== Rattus norvegicus Tspan13, Tetraspanin-13 ==

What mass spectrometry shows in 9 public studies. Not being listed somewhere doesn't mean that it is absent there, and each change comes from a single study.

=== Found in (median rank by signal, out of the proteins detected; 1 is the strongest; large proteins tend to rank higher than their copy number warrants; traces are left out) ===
submandibular gland; #860 of 4700 (1 study)
INS-1E cells; #2300 of 10000 (1 study)
INS-1 cells; #3400 of 5000 (1 study)
hippocampus; #3900 of 6800 (2 studies, 2800 to 5100)
neurointermediate lobe of pituitary; #4200 of 7400 (2 studies, 3700 to 4700)

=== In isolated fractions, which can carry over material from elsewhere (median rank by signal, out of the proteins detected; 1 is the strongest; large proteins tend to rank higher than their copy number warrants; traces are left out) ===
INS-1E cells, membranes; #1300 of 9300 (1 study)

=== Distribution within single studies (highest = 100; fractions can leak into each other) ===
fractions of INS-1E cells: membranes 100, whole 56, nucleus 10, cytoplasm 4

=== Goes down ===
angiotumoroids of primary rat breast tumor cells co-cultured with adipose-derived microvascular fragments in low-attachment culture vs spheroids of rat adipose-derived microvascular fragments grown in low-attachment culture | angiotumoroid (tumor cells plus microvascular fragments) vs microvascular fragment spheroid | quantified only in MVF spheroid (n=4)

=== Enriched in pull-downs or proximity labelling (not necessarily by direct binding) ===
streptavidin pull-downs of pacSph-labelled sphingolipid-protein complexes from Sgpl1-knockout rat Ins1E cells | UV crosslinking vs no UV, after pacSph labelling | 32-fold (n=4, technical repeats)

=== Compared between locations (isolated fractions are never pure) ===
Rattus norvegicus INS-1E cells | cytoplasm vs total lysate | 13-fold lower (n=3)
Rattus norvegicus INS-1E cells | nucleus vs total lysate | 5.7-fold lower (n=3)